Title: Dzank1 – Double zinc ribbon and ankyrin repeat-containing protein 1, Rattus norvegicus [D4A039]

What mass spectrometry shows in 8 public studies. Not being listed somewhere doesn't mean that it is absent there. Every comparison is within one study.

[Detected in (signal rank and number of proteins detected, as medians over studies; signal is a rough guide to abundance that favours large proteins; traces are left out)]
- spinal cord: #1800 of 5500 (2 studies, 1700 to 1900)
- frontal cortex: #2600 of 6700 (1 study)
- cerebellum molecular layer: #2500 of 5100 (1 study)
- lateral septum: #2200 of 3800 (1 study)
- cerebellar white matter: #2800 of 4900 (1 study)
- INS-1E cells: #4100 of 10000 (1 study)
- hippocampus: #4800 of 8500 (2 studies, 4700 to 5000)

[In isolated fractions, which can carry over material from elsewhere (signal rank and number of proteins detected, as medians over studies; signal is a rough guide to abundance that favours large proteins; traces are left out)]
- INS-1E cells, nucleus: #2800 of 9300 (1 study)

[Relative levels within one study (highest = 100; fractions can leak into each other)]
- fractions of INS-1E cells: nucleus 100, cytoplasm 81, whole 55, membranes 42

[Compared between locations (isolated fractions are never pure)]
- membrane fraction vs total lysate, in Rattus norvegicus INS-1E cells: 1.6× lower (n=3)
- nucleus vs total lysate, in Rattus norvegicus INS-1E cells: 1.7× higher (n=3)